# Mus musculus Bkgd – Ester hydrolase C11orf54 homolog

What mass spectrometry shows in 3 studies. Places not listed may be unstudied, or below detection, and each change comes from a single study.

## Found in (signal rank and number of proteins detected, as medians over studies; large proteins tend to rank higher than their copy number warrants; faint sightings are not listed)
microglia: #3200 of 7400 (1 study)
blood myeloid cells: #4200 of 6000 (1 study)
spinal cord macrophages: #5100 of 8400 (1 study)

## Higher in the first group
high-fat diet vs low-fat diet, in liver of mice: 1.5x (n=5)